Title: Danio rerio Pre-mRNA-splicing regulator WTAP (wtap) [Q7SXL7]

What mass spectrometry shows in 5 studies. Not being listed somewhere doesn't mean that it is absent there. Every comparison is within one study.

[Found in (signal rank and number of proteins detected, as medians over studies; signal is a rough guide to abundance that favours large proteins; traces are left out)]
- embryo [no. 2700 of 5700 (2 studies, 2600 to 2800)]
- PAC2 cells [no. 3100 of 6400 (1 study)]
- larva [no. 3500 of 6000 (1 study)]
- larval trunk [no. 4700 of 6800 (1 study)]